**Spliceosome-associated protein CWC15 homolog (Cwc15) in Cricetulus griseus**

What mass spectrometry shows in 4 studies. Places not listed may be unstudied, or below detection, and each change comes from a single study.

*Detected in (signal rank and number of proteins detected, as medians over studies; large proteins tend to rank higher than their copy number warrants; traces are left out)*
  CHO cells	rank 750 of 1100 (1 study)
  CHO-K1GS cells	rank 1900 of 4700 (1 study)
  CHO-K1 cells	rank 3000 of 5000 (2 studies, 2700 to 3400)

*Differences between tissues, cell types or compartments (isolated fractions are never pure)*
  Cricetulus griseus CHO-K1 cells | small extracellular vesicles vs soluble host cell protein, late death phase | quantified only in HCP late death (n=2)